## PC O-44:7

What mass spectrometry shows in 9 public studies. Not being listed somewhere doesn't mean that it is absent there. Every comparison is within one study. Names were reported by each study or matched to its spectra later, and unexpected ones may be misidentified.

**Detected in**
blood plasma (Mus musculus) — 2 studies
HEK293 cells (Homo sapiens) — 1 study
BT-549 cells (Homo sapiens) — 1 study
hepatocytes (Homo sapiens) — 1 study
blood (Homo sapiens) — 1 study
HT-1080 cells (Homo sapiens) — 1 study
small intestine (Mus musculus) — 1 study
heart (Mus musculus) — 1 study

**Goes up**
dnPI3K transgene (heterozygous) vs non-transgenic, females — ventricles of approximately 20-week-old female FVB/N mice — 1.7x (n=10)
dnPI3K transgene (homozygous) vs non-transgenic, males — ventricles of approximately 20-week-old male FVB/N mice — 1.9x (n=7)
dnPI3K transgene (heterozygous) vs non-transgenic, males — ventricles of approximately 20-week-old male FVB/N mice — 2x (n=10)

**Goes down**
streptozotocin-induced diabetes (16 weeks) vs non-diabetic vehicle — blood plasma of adult male FVB/NJ mice — 2.4x (n=6)
caPI3K transgene (homozygous) vs non-transgenic, females — ventricles of approximately 20-week-old female FVB/N mice — 1.7x (n=12)
caPI3K transgene (heterozygous) vs non-transgenic, females — ventricles of approximately 20-week-old female FVB/N mice — 1.8x (n=9)